vps-33.1 – Vacuolar protein sorting-associated protein 33A in Caenorhabditis elegans [P34260]

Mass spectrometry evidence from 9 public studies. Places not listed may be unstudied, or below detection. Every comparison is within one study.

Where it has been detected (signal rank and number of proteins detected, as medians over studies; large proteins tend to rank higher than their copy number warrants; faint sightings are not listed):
whole body: no. 3000 of 5700 (2 studies, 2800 to 3100)
young adult: no. 3000 of 5200 (2 studies, 2600 to 3300)
whole animal: no. 3600 of 6000 (1 study)
whole organism: no. 3600 of 5300 (1 study)

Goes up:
adult day 12 vs adult day 2, both control RNAi — whole adult Caenorhabditis elegans worms fed E. coli HT115 — 1.6x (n=5)

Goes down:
added Sip1 vs no added chaperone — insoluble fraction of lysate from non-synchronized hsp-17 deletion Caenorhabditis elegans heated at 37 °C — 1.6x (n=4)
day 5 vs day 1 of adulthood, wild type — whole adult C. elegans worms — 2.2x (n=4)

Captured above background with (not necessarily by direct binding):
Hsp16.2 pull-down vs pre-immune serum control, at 37 °C — antiserum co-immunoprecipitations from lysate of mixed-stage Caenorhabditis elegans worms — 3.4x (n=3)